Phosphoribosylformylglycinamidine synthase subunit PurQ (purQ), Streptomyces coelicolor

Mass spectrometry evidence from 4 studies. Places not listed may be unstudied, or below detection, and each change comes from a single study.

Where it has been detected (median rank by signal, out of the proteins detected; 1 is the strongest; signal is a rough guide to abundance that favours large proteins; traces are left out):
- cultured cells [no. 470 of 1900 (4 studies, 190 to 960)]

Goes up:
- strain 9H1A vs wild type, in Streptomyces coelicolor colonies grown on SFM agar: 1.5-fold (n=3)

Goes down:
- 65 h vs 33 h after inoculation (after vs before phosphate depletion), in mycelium of Streptomyces coelicolor M1152 from batch fermentations: 1.6-fold (n=3)